# Cricetulus griseus Cops7a, COP9 signalosome complex subunit 7a

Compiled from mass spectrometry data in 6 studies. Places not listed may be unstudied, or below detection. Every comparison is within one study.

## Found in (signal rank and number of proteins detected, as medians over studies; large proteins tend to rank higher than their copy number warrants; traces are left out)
- CHO cells — #420 of 1100 (1 study)
- CHO-K1 cells — #1100 of 3700 (4 studies, 370 to 2100)
- CHO-K1GS cells — #2400 of 4700 (1 study)

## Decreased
- concentrated feed (hyperosmolality) vs control medium addition, day 6, in CHO DP-12 cells in fed-batch suspension culture, day 6: 2x (n=4)
- concentrated feed (hyperosmolality) vs control medium addition, day 8, in CHO DP-12 cells in fed-batch suspension culture, day 8: 2x (n=4)
- stationary phase (168 h) vs exponential growth phase (96 h), in non-antibody-producing CHO-K1GS cells grown in shake-flask culture: 1.6x (n=4)

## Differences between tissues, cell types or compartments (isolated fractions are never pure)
- small extracellular vesicles vs microvesicles, late death phase, in Cricetulus griseus CHO-K1 cells: quantified only in EV late death (n=2)
- small extracellular vesicles vs soluble host cell protein, late death phase, in Cricetulus griseus CHO-K1 cells: quantified only in EV late death (n=2)